## tpm3 (Tropomyosin 3) in Danio rerio

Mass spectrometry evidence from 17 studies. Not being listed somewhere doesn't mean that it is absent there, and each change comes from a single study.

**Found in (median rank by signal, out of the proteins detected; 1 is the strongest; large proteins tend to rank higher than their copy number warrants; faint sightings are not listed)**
- endothelial cells; #17 of 2000 (1 study)
- larval trunk; #72 of 5700 (1 study)
- embryo; #170 of 2200 (2 studies, 130 to 200)
- liver; #320 of 5200 (1 study)
- eye; #200 of 1700 (2 studies, 120 to 280)
- larva; #190 of 1300 (1 study)
- sperm; #360 of 4700 (1 study)
- telencephalon; #160 of 700 (1 study)
- medulla oblongata; #150 of 580 (1 study)
- tectum and habenula; #200 of 720 (1 study)
- atrium; #540 of 5300 (1 study)
- heart atrium; #250 of 830 (1 study)
- heart; #380 of 1200 (1 study)
- PAC2 cells; #950 of 6400 (1 study)
- ventricle; #970 of 5000 (1 study)
- testis; #760 of 1100 (1 study)

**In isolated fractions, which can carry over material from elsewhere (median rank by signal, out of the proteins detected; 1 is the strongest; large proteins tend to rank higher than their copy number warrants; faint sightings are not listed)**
- skeletal muscle, mitochondria; #150 of 1100 (1 study)

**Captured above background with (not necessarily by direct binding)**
- BONCAT (DBCO-agarose click) pull-downs from whole zebrafish larvae | AHA-labeled (4 mM, 48 h) vs unlabeled control | quantified only in AHA 48 h (n=3)